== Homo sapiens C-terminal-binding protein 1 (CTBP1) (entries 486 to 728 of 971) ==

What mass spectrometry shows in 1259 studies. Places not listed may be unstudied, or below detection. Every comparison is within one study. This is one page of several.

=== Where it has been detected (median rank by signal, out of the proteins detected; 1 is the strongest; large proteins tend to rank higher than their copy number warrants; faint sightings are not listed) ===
SUM159PT cells: no. 1900 of 5600 (5 studies, 1100 to 3100)
DLD-1 cells: no. 1600 of 4200 (8 studies, middle half 1300 to 1900)
RH36 cells: no. 1600 of 4300 (1 study)
HPNE cells: no. 1800 of 4900 (1 study)
differentiated SH-SY5Y cells: no. 910 of 1300 (1 study)
OECM-1 cells: no. 2100 of 6700 (1 study)
MDA-MB-415 cells: no. 1600 of 4000 (1 study)
pericytes: no. 2000 of 6500 (1 study)
intervertebral disc (Homo sapiens with Mycobacterium tuberculosis): no. 940 of 1400 (1 study)
22Rv1 cells: no. 1800 of 5100 (8 studies, middle half 1100 to 2300)
U-87 MG cells: no. 2200 of 7900 (2 studies, 1300 to 3200)
bronchial epithelial cells (Homo sapiens with Severe acute respiratory syndrome-related coronavirus): no. 1900 of 5400 (1 study)
HBEC3-KT cells: no. 1700 of 4600 (1 study)
right atrium: no. 1800 of 5200 (2 studies, 1400 to 2300)
ovarian carcinoma: no. 1700 of 4400 (1 study)
LPS141 cells: no. 2300 of 8200 (1 study)
BT-549 cells: no. 2000 of 5900 (4 studies, 1100 to 4300)
tonsil: no. 1800 of 5000 (1 study)
T2 cells: no. 1700 of 4700 (1 study)
liver: no. 1800 of 4800 (18 studies, middle half 1600 to 2000)
HGEK-16 gingival keratinocytes (Homo sapiens with Aggregatibacter aphrophilus): no. 1500 of 3300 (1 study)
osteoblasts: no. 2200 of 7100 (1 study)
placenta barrier model: no. 2200 of 7000 (1 study)
granulosa cells: no. 1600 of 4000 (4 studies, 1400 to 2000)
esophagus: no. 2000 of 5800 (3 studies, 640 to 2400)
ECRF24 cells: no. 1500 of 3300 (1 study)
A431/CCKBR cells: no. 1500 of 3500 (1 study)
NUGC cells: no. 1200 of 2200 (1 study)
pancreatic stroma: no. 1200 of 2000 (1 study)
SGBS preadipocytes: no. 1300 of 2600 (1 study)
HFFF2 cells: no. 2100 of 6700 (1 study)
A549-ACE2 cells (Homo sapiens with Severe acute respiratory syndrome-related coronavirus): no. 2000 of 5700 (1 study)
RCC4 cells: no. 2100 of 6300 (1 study)
293T cells: no. 1900 of 5400 (2 studies, 1100 to 2700)
iris: no. 1400 of 2800 (1 study)
LN-229 cells: no. 1400 of 2900 (1 study)
HFF-1 cells (Homo sapiens with Monkeypox virus): no. 1400 of 3000 (1 study)
left ventricle myocardium: no. 1400 of 2700 (2 studies, 1300 to 1400)
monocyte-derived dendritic cells: no. 1200 of 2100 (1 study)
U2OS cells: no. 2000 of 5900 (16 studies, middle half 1700 to 2400)
A549-ACE2 cells (Homo sapiens with Severe acute respiratory syndrome coronavirus 2): no. 1900 of 5400 (2 studies, 1900 to 2000)
circulating osteoprogenitor cells: no. 1400 of 2900 (1 study)
metastatic tumor: no. 1200 of 2100 (1 study)
intracellular in epithelial cells (Pseudomonas aeruginosa with Homo sapiens): no. 1700 of 4200 (1 study)
BEAS-2B cells: no. 1900 of 5200 (2 studies, 1800 to 2000)
placental villi: no. 1500 of 3200 (1 study)
coronary artery endothelial cells: no. 1600 of 3900 (4 studies, 970 to 1900)
MCF7-TR cells: no. 1500 of 3100 (1 study)
Hep3B2.1-7 cells: no. 2100 of 6600 (1 study)
monocyte-derived macrophages: no. 1900 of 5000 (8 studies, middle half 1600 to 2200)
astrocytes (Homo sapiens with Severe acute respiratory syndrome coronavirus 2): no. 2000 of 5600 (1 study)
heart: no. 1700 of 4200 (3 studies, 1500 to 2200)
glomerulus: no. 1100 of 1900 (3 studies, 930 to 1200)
A549-ACE2 cells: no. 1900 of 5400 (2 studies, 1900 to 2000)
coronary artery smooth muscle cells: no. 1600 of 3600 (2 studies, 1500 to 1700)
TIG-3 cells: no. 2200 of 6700 (1 study)
Caco-2 cells (Homo sapiens with Severe acute respiratory syndrome coronavirus 2): no. 1900 of 5100 (4 studies, 1300 to 3100)
keratinocytes: no. 1700 of 4000 (5 studies, 1100 to 2500)
macrophages: no. 1600 of 3600 (2 studies, 900 to 2300)
bronchial epithelial cells (Homo sapiens with Severe acute respiratory syndrome coronavirus 2): no. 1900 of 5400 (1 study)
meningioma: no. 1200 of 2100 (1 study)
melanoma tumor: no. 1400 of 2700 (1 study)
HCC1937 cells: no. 1700 of 4100 (1 study)
glioma stem cells: no. 2200 of 7000 (3 studies, 580 to 4200)
primary hepatocytes: no. 2000 of 5400 (2 studies, 1800 to 2100)
Hs 766T cells: no. 1300 of 2400 (2 studies, 1200 to 1400)
BE(2)-C cells: no. 2000 of 5400 (2 studies, 1700 to 2200)
hTERT RPE-1 cells: no. 2400 of 7800 (2 studies, 1400 to 3300)
interventricular septum: no. 2000 of 5400 (1 study)
SNU-387 cells: no. 2100 of 6300 (2 studies, 1100 to 3100)
VL-17A cells: no. 2100 of 6100 (1 study)
subcutaneous adipose tissue: no. 1900 of 4800 (2 studies, 1800 to 1900)
endometrium: no. 1700 of 4000 (1 study)
cardiac microtissue: no. 1500 of 3300 (1 study)
pancreatic ductal adenocarcinoma xenograft (Homo sapiens with Mus musculus): no. 1400 of 2800 (1 study)
pancreatic cancer cell lines: no. 1600 of 3500 (1 study)
dermal lymphatic endothelial cells: no. 1800 of 4600 (1 study)
pericytes (Homo sapiens with Human immunodeficiency virus 1 with Severe acute respiratory syndrome coronavirus 2): no. 2200 of 6500 (1 study)
OV81.2 cells: no. 2300 of 7200 (1 study)
gastric cancer cell lines: no. 2300 of 7500 (1 study)
HGEK-16 gingival keratinocytes (Homo sapiens with Aggregatibacter actinomycetemcomitans): no. 1600 of 3300 (1 study)
bronchial epithelial cells: no. 1800 of 4600 (2 studies, 1700 to 1900)
ERα-CALUX cells: no. 1900 of 4700 (1 study)
brain endothelial cells: no. 2500 of 8500 (1 study)
dermal fibroblasts: no. 2000 of 5300 (10 studies, middle half 1800 to 2600)
NIH:OVCAR-3 cells: no. 1900 of 4900 (1 study)
BT-20 cells: no. 2100 of 6000 (2 studies, 1200 to 3000)
SK-HEP-1 cells: no. 1600 of 3600 (1 study)
lung alveoli: no. 1100 of 1700 (1 study)
vertebra: no. 2100 of 5700 (1 study)
pericytes (Homo sapiens with Severe acute respiratory syndrome coronavirus 2): no. 2200 of 6500 (1 study)
fibroblasts: no. 2100 of 5700 (6 studies, 1100 to 4900)
bone marrow stromal stem cells: no. 1700 of 3700 (1 study)
uterine fluid: no. 1400 of 2400 (1 study)
type 1 skeletal muscle fibers: no. 1200 of 1900 (1 study)
craniopharyngioma: no. 1700 of 3600 (1 study)
LN-18 cells: no. 1300 of 2300 (1 study)
cultured adipocytes: no. 2100 of 6000 (1 study)
PC-3 cells: no. 2100 of 5800 (8 studies, middle half 1800 to 2300)
IGROV1 cells: no. 2000 of 5200 (1 study)
platelets: no. 1700 of 3500 (3 studies, 1500 to 1900)
liver spheroids: no. 2200 of 5900 (1 study)
lung endothelial cells: no. 2600 of 8500 (1 study)
NCH82 cells: no. 1400 of 2600 (1 study)
ileum: no. 1700 of 3500 (1 study)
hepatic progenitor cells: no. 1600 of 3400 (1 study)
femoral artery: no. 1700 of 3600 (1 study)
MelJuSo cells: no. 2000 of 5000 (2 studies, 1200 to 2900)
cancer-associated fibroblasts: no. 2300 of 6700 (2 studies, 1700 to 3000)
RC-K8 cells: no. 2500 of 7800 (1 study)
HSMM-C3 cells: no. 1800 of 4100 (1 study)
hepatocyte spheroids: no. 1600 of 3200 (3 studies, 1600 to 2000)
microglia: no. 2400 of 7200 (1 study)
brown adipocytes: no. 1600 of 3100 (1 study)
colorectal tumor: no. 1800 of 4000 (5 studies, 1500 to 2700)
skull: no. 1900 of 4200 (2 studies, 1500 to 2200)
QBI-293 cells: no. 2400 of 7000 (1 study)
kidney endothelial cells: no. 2700 of 8500 (1 study)
blood: no. 1700 of 3400 (1 study)
H1944 cells: no. 1500 of 2700 (1 study)
Huh-7 Lunet cells: no. 1500 of 2700 (1 study)
cardiac endothelial cells: no. 2700 of 8400 (1 study)
endothelial colony forming cells: no. 2600 of 8300 (1 study)
Hs 578T cells: no. 2200 of 5600 (2 studies, 1700 to 2600)
pancreatic cancer cells: no. 2300 of 6300 (3 studies, 1900 to 2800)
liver endothelial cells: no. 2700 of 8400 (1 study)
esophageal epithelium: no. 1500 of 2500 (1 study)
NBL-S cells: no. 1800 of 3900 (1 study)
mesenchymal stem cells: no. 2300 of 6300 (3 studies, 1400 to 3300)
glioblastoma primary cells: no. 1700 of 3200 (1 study)
blood neutrophils: no. 1900 of 4000 (7 studies, 830 to 2400)
foreskin fibroblasts: no. 1600 of 3000 (3 studies, 1600 to 1700)
renal proximal tubular epithelial cells: no. 2600 of 7500 (1 study)
MKN cells: no. 1400 of 2200 (1 study)
HFF-1 cells (Homo sapiens with Human betaherpesvirus 5): no. 2100 of 5100 (1 study)
OVSAHO cells: no. 2100 of 5000 (1 study)
ACHN cells: no. 1700 of 3400 (1 study)
fibroblasts (Homo sapiens with human cytomegalovirus): no. 2400 of 6600 (1 study)
rectal cancer: no. 1900 of 4000 (1 study)
GP2d cells: no. 2400 of 6200 (1 study)
iPSC-derived neural cells: no. 2700 of 8300 (1 study)
mesangial cells: no. 2500 of 6800 (1 study)
right ventricle myocardium: no. 1500 of 2600 (1 study)
A549 cells (Homo sapiens with Human adenovirus C serotype 5): no. 2300 of 5600 (1 study)
adipose-derived stem cells: no. 1700 of 3100 (1 study)
lung microvascular endothelial cells: no. 2100 of 4600 (1 study)
cytotrophoblast progenitor cells: no. 1600 of 2900 (1 study)
intestine: no. 1500 of 2600 (1 study)
adrenal medulla: no. 1500 of 2400 (1 study)
HUVEC-CS cells: no. 2300 of 5900 (1 study)
renal proximal tubular epithelial cells (Homo sapiens with BK polyomavirus): no. 2600 of 7500 (1 study)
Caki-1 cells: no. 1600 of 2800 (2 studies, 1500 to 1700)
meibomian gland carcinoma cells: no. 1900 of 3800 (1 study)
kidney: no. 1800 of 3600 (6 studies, 1600 to 2000)
pelvis: no. 2300 of 5400 (1 study)
myoblasts (Homo sapiens with Zika virus): no. 1800 of 3300 (1 study)
HT-1080 cells: no. 2200 of 5000 (5 studies, 1300 to 3100)
epithelial cells: no. 1600 of 2900 (1 study)
C1R cells: no. 1500 of 2200 (1 study)
intestinal organoid monolayers (Homo sapiens with microbial community): no. 2500 of 6300 (1 study)
LNCaP AI cells: no. 2500 of 6700 (1 study)
NCI-H292 cells: no. 2400 of 6000 (1 study)
CHLA-266 cells: no. 1600 of 2700 (1 study)
aortic valve: no. 1900 of 3800 (1 study)
trophectoderm stem cells: no. 1700 of 3000 (1 study)
neutrophils: no. 1800 of 3200 (3 studies, 1700 to 1900)
A549 cells: no. 2500 of 6400 (23 studies, middle half 1800 to 2900)
C-28/I2 cells: no. 1900 of 3800 (1 study)
SW480 and SW620 cells: no. 1900 of 3700 (1 study)
H9 embryonic stem cells: no. 2100 of 4600 (1 study)
alveolar type 2 epithelial cells: no. 1600 of 2600 (1 study)
UMRC-2 cells: no. 1500 of 2400 (1 study)
blood outgrowth endothelial cells: no. 2900 of 8300 (1 study)
iPSC-derived astrocytes (Homo sapiens with JC polyomavirus): no. 2700 of 7600 (1 study)
UM-UC-3 cells: no. 2000 of 4100 (2 studies, 1400 to 2600)
SKOV3-IP1 cells: no. 2500 of 6300 (1 study)
myocardium: no. 2400 of 6000 (1 study)
2102Ep cells: no. 1800 of 3200 (1 study)
U1 cells (Homo sapiens with Human immunodeficiency virus 1): no. 2500 of 6400 (1 study)
Calu-3 cells: no. 2700 of 7400 (2 studies, 2700 to 2800)
HFFF2 cells (Homo sapiens with Human betaherpesvirus 5): no. 2600 of 6800 (1 study)
triple-negative breast cancer cells: no. 1500 of 2300 (1 study)
H1688 cells: no. 1500 of 2200 (1 study)
RPTEC/TERT1 cells: no. 1900 of 3300 (2 studies, 1500 to 2200)
soleus muscle: no. 2200 of 4700 (2 studies, 1300 to 3100)
iPSC-derived macrophages: no. 2200 of 4500 (4 studies, 1700 to 2500)
liver metastasis: no. 2700 of 7000 (1 study)
iPSC-derived endothelial cells: no. 2600 of 6700 (1 study)
fibroblasts (Homo sapiens with Human betaherpesvirus 5): no. 2700 of 6900 (1 study)
JHOC-5 cells: no. 2700 of 6900 (2 studies, 2400 to 2900)
2-cell embryo: no. 2500 of 6100 (1 study)
left ventricle: no. 2300 of 5000 (5 studies, 1300 to 3200)
293T cells (Homo sapiens with Severe acute respiratory syndrome coronavirus 2): no. 2800 of 7600 (1 study)
OCI-Ly1 cells: no. 2900 of 7900 (1 study)
myospheres: no. 1600 of 2500 (1 study)
iPSC-derived astrocytes: no. 2700 of 6800 (4 studies, 1700 to 4100)
HBLAK cells: no. 1600 of 2400 (1 study)
iPSC-derived cardiomyocyte differentiation culture: no. 2200 of 4400 (1 study)
H1792 cells: no. 1800 of 2900 (1 study)
iPSC-derived neuronal cells: no. 2900 of 7600 (1 study)
retinal pigment epithelium: no. 2800 of 7100 (1 study)
OV231 cells: no. 2800 of 7200 (1 study)
blood platelets: no. 2000 of 3700 (2 studies, 1700 to 2300)
OMM2.5 cells: no. 1900 of 3400 (1 study)
neuroblastoma cells: no. 2100 of 3800 (1 study)
Flp-In T-REx 293 cells: no. 3000 of 8300 (1 study)
Calu-3 cells (Homo sapiens with Severe acute respiratory syndrome coronavirus 2): no. 2900 of 7400 (4 studies, 1600 to 3600)
cardiac fibroblasts: no. 1900 of 3200 (2 studies, 1600 to 2200)
myoblasts: no. 1900 of 3400 (1 study)
HFFF-TERT fibroblasts (Homo sapiens with human cytomegalovirus): no. 2600 of 5800 (1 study)
BeWo b30 cells: no. 2000 of 3400 (1 study)
anus: no. 1700 of 2600 (1 study)
C3A cells: no. 2000 of 3400 (1 study)
GSC456 glioblastoma stem cells: no. 2800 of 7000 (1 study)
T-ALL cells: no. 2300 of 4800 (2 studies, 1200 to 3500)
spleen: no. 1900 of 3200 (1 study)
MDA-MB-468 cells: no. 2700 of 6200 (4 studies, 1600 to 3400)
MRC-5 cells: no. 2400 of 4700 (2 studies, 1700 to 3000)
LM2 cells: no. 2900 of 7100 (1 study)
mammary epithelial and breast cancer cell lines: no. 2200 of 4300 (1 study)
ES-2 cells: no. 2400 of 4800 (1 study)
stratum corneum: no. 2000 of 3500 (1 study)
bile duct: no. 2300 of 4600 (1 study)
AML blasts: no. 2600 of 5800 (2 studies, 860 to 4400)
germinal vesicle oocytes: no. 2700 of 6000 (1 study)
H4 neuroglioma cells: no. 2000 of 3500 (1 study)
THP-1 macrophages (Homo sapiens with Vaccinia virus): no. 3000 of 7200 (1 study)
cultured breast cell line: no. 2900 of 6900 (1 study)
SU-DIPGXIII cells: no. 1800 of 2600 (1 study)
Caki-2 cells: no. 2000 of 3300 (1 study)
cancer cell lines: no. 3000 of 6900 (2 studies, 2600 to 3300)
heart left ventricle: no. 2600 of 5500 (3 studies, 1900 to 3600)
MEL202 R625G-DEG cells: no. 3200 of 7900 (1 study)
SNU-423 cells: no. 2900 of 6600 (1 study)
muscle-tendon tissue: no. 1900 of 3000 (1 study)
thoracic aorta: no. 2900 of 6800 (1 study)
trophoblast stem cells: no. 2600 of 5200 (2 studies, 2500 to 2600)
SNU-C5 cells (Homo sapiens with Escherichia coli): no. 3400 of 9100 (1 study)
TEX cells: no. 2900 of 6800 (1 study)
urothelial cells (Homo sapiens with BK polyomavirus): no. 3100 of 7500 (1 study)
JJN-3 cells: no. 3300 of 8400 (1 study)
naive pluripotent stem cells: no. 2400 of 4300 (1 study)
skull bone marrow: no. 2400 of 4300 (1 study)